**Methanococcus maripaludis MMP0373, Uncharacterized protein**

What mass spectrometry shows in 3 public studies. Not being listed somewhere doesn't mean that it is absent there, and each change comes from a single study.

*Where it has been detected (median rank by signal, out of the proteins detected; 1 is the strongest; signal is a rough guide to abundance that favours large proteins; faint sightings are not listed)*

cultured cells — #220 of 730 (3 studies)
cultured cells (Methanococcus maripaludis with Desulfovibrio vulgaris) — #890 of 3000 (1 study)

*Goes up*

HR2 coculture sample 300 vs ancestral coculture — syntrophic coculture of Methanococcus maripaludis and Desulfovibrio vulgaris — 2.5× (n=5)
HR2 coculture sample 1000 vs ancestral coculture — syntrophic coculture of Methanococcus maripaludis and Desulfovibrio vulgaris — 2.8× (n=5)